LOC100813370 – T-complex protein 1 subunit gamma, Glycine max

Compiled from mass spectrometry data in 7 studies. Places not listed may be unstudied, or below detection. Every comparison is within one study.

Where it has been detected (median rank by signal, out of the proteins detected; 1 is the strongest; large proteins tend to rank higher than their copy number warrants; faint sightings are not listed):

- radicle: no. 130 of 3100 (1 study)
- root: no. 310 of 5500 (1 study)
- seed: no. 400 of 3500 (1 study)
- tofu: no. 370 of 1300 (1 study)
- leaf: no. 790 of 4500 (2 studies, 700 to 880)
- miso (microbial community with Glycine max): no. 530 of 1200 (1 study)
- alternative protein food: no. 1400 of 4300 (1 study)